**Fe-S metabolism associated domain-containing protein (PA3668) in Pseudomonas aeruginosa [Q9HXX2]**

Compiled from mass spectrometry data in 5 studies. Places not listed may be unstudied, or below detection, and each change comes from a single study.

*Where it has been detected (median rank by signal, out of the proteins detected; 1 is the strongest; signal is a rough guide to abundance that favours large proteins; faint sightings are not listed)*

cultured cells  #2300 of 3800 (3 studies, 1500 to 2400)

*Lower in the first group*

piperacillin (4 h) vs untreated 4 h control [Pseudomonas aeruginosa clinical isolate LESB58 grown in cation-adjusted Mueller-Hinton broth]: 1.7x (n=4)
oxaborole-resistant mutant 11 vs wild type [Pseudomonas aeruginosa cultured in LB medium to early stationary phase]: 1.6x (n=4)

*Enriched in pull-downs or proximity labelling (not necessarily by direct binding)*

heme probe IW02 vs DMSO [probe-labelled, biotin-enriched proteins from Pseudomonas aeruginosa PAO1 cells]: 3.1x (n=4)
heme probe IW28 vs DMSO [probe-labelled, biotin-enriched proteins from Pseudomonas aeruginosa PAO1 cells]: 3.8x (n=4)